Title: LSS – Terpene cyclase/mutase family member, Oryctolagus cuniculus

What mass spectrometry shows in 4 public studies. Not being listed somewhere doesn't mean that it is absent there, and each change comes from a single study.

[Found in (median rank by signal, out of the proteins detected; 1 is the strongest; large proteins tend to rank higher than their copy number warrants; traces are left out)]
liver (Oryctolagus cuniculus with Rabbit haemorrhagic disease virus)	no. 390 of 1200 (1 study)
liver	no. 540 of 800 (3 studies, 310 to 550)
heart left ventricle	no. 2700 of 4300 (1 study)